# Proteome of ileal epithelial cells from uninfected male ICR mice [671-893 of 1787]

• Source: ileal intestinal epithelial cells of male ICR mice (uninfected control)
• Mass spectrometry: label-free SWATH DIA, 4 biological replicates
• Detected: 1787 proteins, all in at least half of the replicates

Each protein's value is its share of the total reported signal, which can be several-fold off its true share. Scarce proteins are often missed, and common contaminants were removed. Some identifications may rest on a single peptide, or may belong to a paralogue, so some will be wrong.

671. Ilf2, Interleukin enhancer-binding factor 2  0.017%
672. Ppp3ca, Protein phosphatase 3 catalytic subunit alpha  0.017%
673. Abracl, Costars family protein ABRACL  0.017%
674. Gatd3, Glutamine amidotransferase-like class 1 domain-containing protein 3, mitochondrial  0.017%
675. Ces1d, Carboxylesterase 1D  0.017%
676. Prpf8, Pre-mRNA-processing-splicing factor 8  0.017%
677. Pygb, Glycogen phosphorylase, brain form  0.016%
678. Rpl35, Large ribosomal subunit protein uL29  0.016%
679. Fis1, Mitochondrial fission 1 protein  0.016%
680. Hnrnpc, Heterogeneous nuclear ribonucleoproteins C1/C2  0.016%
681. Atp5mf, ATP synthase F(0) complex subunit f, mitochondrial  0.016%
682. Hibadh, 3-hydroxyisobutyrate dehydrogenase, mitochondrial  0.016%
683. Suclg2, Succinate--CoA ligase [GDP-forming] subunit beta, mitochondrial  0.016%
684. Reg2, Lithostathine-2  0.016%
685. Yars1, Tyrosine--tRNA ligase, cytoplasmic  0.016%
686. Eif3b, Eukaryotic translation initiation factor 3 subunit B  0.016%
687. Defa9, Alpha-defensin 9  0.016%
688. Copg1, Coatomer subunit gamma-1  0.016%
689. Nans, N-acetylneuraminate-9-phosphate synthase  0.016%
690. Ctsz, Cathepsin Z  0.016%
691. Ykt6, Synaptobrevin homolog YKT6  0.016%
692. Thop1, Thimet oligopeptidase  0.015%
693. Wars1, Tryptophan--tRNA ligase, cytoplasmic  0.015%
694. Tmem167a, Protein kish-A  0.015%
695. Npm1, Nucleophosmin  0.015%
696. Aprt, Adenine phosphoribosyltransferase  0.015%
697. Acat2, Acetyl-CoA acetyltransferase, cytosolic  0.015%
698. Srsf2, Serine/arginine-rich splicing factor 2  0.015%
699. Ipo5, Importin-5  0.015%
700. Gars1, Glycine--tRNA ligase  0.015%
701. Prmt1, Protein arginine N-methyltransferase 1  0.015%
702. Defa-rs2, Alpha-defensin-related sequence 2  0.015%
703. Idi1, Isopentenyl-diphosphate Delta-isomerase 1  0.015%
704. Actl6a, Actin-like protein 6A  0.015%
705. Gstk1, Glutathione S-transferase kappa 1  0.015%
706. G3bp1, Ras GTPase-activating protein-binding protein 1  0.015%
707. Ndufa9, NADH dehydrogenase [ubiquinone] 1 alpha subcomplex subunit 9, mitochondrial  0.015%
708. Itga3, Integrin alpha-3  0.015%
709. Gstm5, Glutathione S-transferase Mu 5  0.015%
710. Rps12, Small ribosomal subunit protein eS12  0.015%
711. Spcs3, Signal peptidase complex subunit 3  0.015%
712. Arhgap1, Rho GTPase-activating protein 1  0.015%
713. Ivd, Isovaleryl-CoA dehydrogenase, mitochondrial  0.015%
714. Gpa33, Cell surface A33 antigen  0.015%
715. Pcbd1, Pterin-4-alpha-carbinolamine dehydratase  0.015%
716. Cpne3, Copine-3  0.014%
717. B4galnt2, Beta-1,4 N-acetylgalactosaminyltransferase 2  0.014%
718. Lrpprc, Leucine-rich PPR motif-containing protein, mitochondrial  0.014%
719. Anxa3, Annexin A3  0.014%
720. Nudc, Nuclear migration protein nudC  0.014%
721. Gstm3, Glutathione S-transferase Mu 3  0.014%
722. Apeh, Acylamino-acid-releasing enzyme  0.014%
723. Erlin2, Erlin-2  0.014%
724. Cavin1, Caveolae-associated protein 1  0.014%
725. Cryl1, Lambda-crystallin homolog  0.014%
726. Sec14l2, SEC14-like protein 2  0.014%
727. Eif4a3, Eukaryotic initiation factor 4A-III  0.014%
728. Hagh, Hydroxyacylglutathione hydrolase, mitochondrial  0.014%
729. Vasp, Vasodilator-stimulated phosphoprotein  0.014%
730. Snrnp70, U1 small nuclear ribonucleoprotein 70 kDa  0.014%
731. Khdrbs1, KH domain-containing, RNA-binding, signal transduction-associated protein 1  0.014%
732. Me1, NADP-dependent malic enzyme  0.014%
733. Adss2, Adenylosuccinate synthetase isozyme 2  0.014%
734. Ide, Insulin-degrading enzyme  0.014%
735. Defa5, Alpha-defensin 5  0.014%
736. Csrp1, Cysteine and glycine-rich protein 1  0.014%
737. Txndc12, Thioredoxin domain-containing protein 12  0.014%
738. Rpl36, Large ribosomal subunit protein eL36  0.014%
739. Ube2l3, Ubiquitin-conjugating enzyme E2 L3  0.014%
740. Gpt, Alanine aminotransferase 1  0.014%
741. Anp32b, Acidic leucine-rich nuclear phosphoprotein 32 family member B  0.014%
742. Nid1, Nidogen-1  0.014%
743. Ndufa12, NADH dehydrogenase [ubiquinone] 1 alpha subcomplex subunit 12  0.014%
744. Arl8b, ADP-ribosylation factor-like protein 8B  0.014%
745. Rpl21, Large ribosomal subunit protein eL21  0.014%
746. Reg3g, Regenerating islet-derived protein 3-gamma  0.014%
747. Gfpt1, Glutamine--fructose-6-phosphate aminotransferase [isomerizing] 1  0.013%
748. Lamp2, Lysosome-associated membrane glycoprotein 2  0.013%
749. Camk2d, Calcium/calmodulin-dependent protein kinase type II subunit delta  0.013%
750. Acsl1, Long-chain-fatty-acid--CoA ligase 1  0.013%
751. Pgrmc1, Membrane-associated progesterone receptor component 1  0.013%
752. Dpep1, Dipeptidase 1  0.013%
753. Puf60, Poly(U)-binding-splicing factor PUF60  0.013%
754. Psmd11, 26S proteasome non-ATPase regulatory subunit 11  0.013%
755. Gpx1, Glutathione peroxidase 1  0.013%
756. St13, Hsc70-interacting protein  0.013%
757. Mogat2, 2-acylglycerol O-acyltransferase 2  0.013%
758. Cars1, Cysteine--tRNA ligase, cytoplasmic  0.013%
759. M6pr, Cation-dependent mannose-6-phosphate receptor  0.013%
760. Rpl22l1, Ribosomal protein eL22-like 1  0.013%
761. Acads, Short-chain specific acyl-CoA dehydrogenase, mitochondrial  0.013%
762. Ndufa5, NADH dehydrogenase [ubiquinone] 1 alpha subcomplex subunit 5  0.013%
763. Gart, Trifunctional purine biosynthetic protein adenosine-3  0.013%
764. Suox, Sulfite oxidase, mitochondrial  0.013%
765. Tufm, Elongation factor Tu, mitochondrial  0.013%
766. Snrpd2, Small nuclear ribonucleoprotein Sm D2  0.013%
767. Copb1, Coatomer subunit beta  0.013%
768. Eif3e, Eukaryotic translation initiation factor 3 subunit E  0.013%
769. Ugt1a7, UDP-glucuronosyltransferase 1A7  0.012%
770. Hars1, Histidine--tRNA ligase, cytoplasmic  0.012%
771. Cops3, COP9 signalosome complex subunit 3  0.012%
772. Ppp1ca, Serine/threonine-protein phosphatase PP1-alpha catalytic subunit  0.012%
773. Gbp2, Guanylate-binding protein 2  0.012%
774. Usp14, Ubiquitin carboxyl-terminal hydrolase 14  0.012%
775. Akr7a2, Aflatoxin B1 aldehyde reductase member 2  0.012%
776. Prdx4, Peroxiredoxin-4  0.012%
777. Mtch2, Mitochondrial carrier homolog 2  0.012%
778. Isg15, Ubiquitin-like protein ISG15  0.012%
779. Ostc, Oligosaccharyltransferase complex subunit OSTC  0.012%
780. Csnk2a1, Casein kinase II subunit alpha  0.012%
781. Cstb, Cystatin-B  0.012%
782. Ndufs3, NADH dehydrogenase [ubiquinone] iron-sulfur protein 3, mitochondrial  0.012%
783. Eif3a, Eukaryotic translation initiation factor 3 subunit A  0.012%
784. Aacs, Acetoacetyl-CoA synthetase  0.012%
785. Arhgdib, Rho GDP-dissociation inhibitor 2  0.012%
786. Crot, Peroxisomal carnitine O-octanoyltransferase  0.012%
787. Ctsd, Cathepsin D  0.012%
788. Lamb1, Laminin subunit beta-1  0.012%
789. Picalm, Phosphatidylinositol-binding clathrin assembly protein  0.012%
790. H2-Aa, H-2 class II histocompatibility antigen, A-Q alpha chain  0.012%
791. Casp1, Caspase-1  0.012%
792. Cmpk1, UMP-CMP kinase  0.012%
793. Asns, Asparagine synthetase [glutamine-hydrolyzing]  0.012%
794. Arl6ip1, ADP-ribosylation factor-like protein 6-interacting protein 1  0.012%
795. Ahsa1, Activator of 90 kDa heat shock protein ATPase homolog 1  0.012%
796. Ppp2r1a, Serine/threonine-protein phosphatase 2A 65 kDa regulatory subunit A alpha isoform  0.011%
797. Myg1, MYG1 exonuclease  0.011%
798. Adh1, Alcohol dehydrogenase 1  0.011%
799. Eml2, Echinoderm microtubule-associated protein-like 2  0.011%
800. Tmed4, Transmembrane emp24 domain-containing protein 4  0.011%
801. Cnot1, CCR4-NOT transcription complex subunit 1  0.011%
802. Nt5c, 5'(3')-deoxyribonucleotidase, cytosolic type  0.011%
803. Cygb, Cytoglobin  0.011%
804. Ddx39a, ATP-dependent RNA helicase DDX39A  0.011%
805. Ppp2ca, Serine/threonine-protein phosphatase 2A catalytic subunit alpha isoform  0.011%
806. Eci1, Enoyl-CoA delta isomerase 1, mitochondrial  0.011%
807. Cisd2, CDGSH iron-sulfur domain-containing protein 2  0.011%
808. Tgm2, Protein-glutamine gamma-glutamyltransferase 2  0.011%
809. Krt7, Keratin, type II cytoskeletal 7  0.011%
810. Myl12b, Myosin regulatory light chain 12B  0.011%
811. Lsm3, U6 snRNA-associated Sm-like protein LSm3  0.011%
812. Pfas, Phosphoribosylformylglycinamidine synthase  0.011%
813. Asah2, Neutral ceramidase  0.011%
814. Rida, 2-iminobutanoate/2-iminopropanoate deaminase  0.011%
815. Purb, Transcriptional regulator protein Pur-beta  0.011%
816. Snrnp200, U5 small nuclear ribonucleoprotein 200 kDa helicase  0.011%
817. Pla2g2a, Phospholipase A2, membrane associated  0.011%
818. Sh3bgrl, Adapter Sh3bgrl  0.011%
819. Crip1, Cysteine-rich protein 1  0.011%
820. Ythdf3, YTH domain-containing family protein 3  0.011%
821. Atp6v1b2, V-type proton ATPase subunit B, brain isoform  0.011%
822. Ehd2, EH domain-containing protein 2  0.011%
823. Nomo1, BOS complex subunit NOMO1  0.011%
824. Aldh5a1, Succinate-semialdehyde dehydrogenase, mitochondrial  0.011%
825. Gng12, Guanine nucleotide-binding protein G(I)/G(S)/G(O) subunit gamma-12  0.011%
826. Uqcrb, Cytochrome b-c1 complex subunit 7  0.01%
827. Snrpf, Small nuclear ribonucleoprotein F  0.01%
828. Sec61b, Protein transport protein Sec61 subunit beta  0.01%
829. Mtco1, Cytochrome c oxidase subunit 1  0.01%
830. Sec13, Protein SEC13 homolog  0.01%
831. Dhx15, ATP-dependent RNA helicase DHX15  0.01%
832. Eif2a, Eukaryotic translation initiation factor 2A  0.01%
833. Sec23b, Protein transport protein Sec23B  0.01%
834. Ethe1, Persulfide dioxygenase ETHE1, mitochondrial  0.01%
835. Sumo2, Small ubiquitin-related modifier 2  0.01%
836. Blvra, Biliverdin reductase A  0.01%
837. Spcs2, Signal peptidase complex subunit 2  0.01%
838. Lars1, Leucine--tRNA ligase, cytoplasmic  0.01%
839. Sars1, Serine--tRNA ligase, cytoplasmic  0.01%
840. Mpdu1, Mannose-P-dolichol utilization defect 1 protein  0.01%
841. Lxn, Latexin  0.01%
842. Rnf213, E3 ubiquitin-protein ligase RNF213  0.01%
843. Myo7b, Unconventional myosin-VIIb  0.01%
844. Guk1, Guanylate kinase  0.01%
845. Cpt1a, Carnitine O-palmitoyltransferase 1, liver isoform  0.01%
846. Srsf3, Serine/arginine-rich splicing factor 3  0.01%
847. Clic1, Chloride intracellular channel protein 1  0.0099%
848. Hnrnph1, Heterogeneous nuclear ribonucleoprotein H  0.0099%
849. Nme1, Nucleoside diphosphate kinase A  0.0099%
850. Csde1, Cold shock domain-containing protein E1  0.0099%
851. Stt3a, Dolichyl-diphosphooligosaccharide--protein glycosyltransferase subunit STT3A  0.0099%
852. Atp5me, ATP synthase F(0) complex subunit e, mitochondrial  0.0099%
853. Srm, Spermidine synthase  0.0098%
854. Atp6v1a, V-type proton ATPase catalytic subunit A  0.0098%
855. Tfrc, Transferrin receptor protein 1  0.0098%
856. Gk, Glycerol kinase  0.0097%
857. Arf5, ADP-ribosylation factor 5  0.0097%
858. Srsf7, Serine/arginine-rich splicing factor 7  0.0097%
859. Atp1b3, Sodium/potassium-transporting ATPase subunit beta-3  0.0097%
860. Ostf1, Osteoclast-stimulating factor 1  0.0097%
861. Sugt1, Protein SGT1 homolog  0.0097%
862. Itgb4, Integrin beta-4  0.0096%
863. Dlat, Dihydrolipoyllysine-residue acetyltransferase component of pyruvate dehydrogenase complex, mitochondrial  0.0096%
864. Xpo1, Exportin-1  0.0096%
865. Pafah1b2, Platelet-activating factor acetylhydrolase IB subunit alpha2  0.0096%
866. Surf4, Surfeit locus protein 4  0.0096%
867. Pafah1b1, Platelet-activating factor acetylhydrolase IB subunit beta  0.0096%
868. Pnliprp2, Pancreatic lipase-related protein 2  0.0096%
869. Dbnl, Drebrin-like protein  0.0096%
870. Fubp1, Far upstream element-binding protein 1  0.0096%
871. Etfb, Electron transfer flavoprotein subunit beta  0.0095%
872. Nipsnap1, Protein NipSnap homolog 1  0.0095%
873. Hmgb2, High mobility group protein B2  0.0095%
874. Mogs, Mannosyl-oligosaccharide glucosidase  0.0095%
875. Eif5a, Eukaryotic translation initiation factor 5A-1  0.0095%
876. Gnai2, Guanine nucleotide-binding protein G(i) subunit alpha-2  0.0095%
877. Pitpna, Phosphatidylinositol transfer protein alpha isoform  0.0094%
878. Eif3f, Eukaryotic translation initiation factor 3 subunit F  0.0094%
879. Ipo7, Importin-7  0.0093%
880. Nit2, Omega-amidase NIT2  0.0092%
881. Pura, Transcriptional activator protein Pur-alpha  0.0092%
882. Rps23, Small ribosomal subunit protein uS12  0.0092%
883. Ace2, Angiotensin-converting enzyme 2  0.0092%
884. Clca4a, Calcium-activated chloride channel regulator 4A  0.0092%
885. Hnrnpm, Heterogeneous nuclear ribonucleoprotein M  0.0092%
886. Gsdmd, Gasdermin-D  0.0091%
887. Ndufa8, NADH dehydrogenase [ubiquinone] 1 alpha subcomplex subunit 8  0.0091%
888. Ppp1r7, Protein phosphatase 1 regulatory subunit 7  0.009%
889. Enpp7, Ectonucleotide pyrophosphatase/phosphodiesterase family member 7  0.009%
890. Slc25a10, Mitochondrial dicarboxylate carrier  0.009%
891. Gstm2, Glutathione S-transferase Mu 2  0.009%
892. Itgav, Integrin alpha-V  0.009%
893. Rpl27a, Large ribosomal subunit protein uL15  0.0089%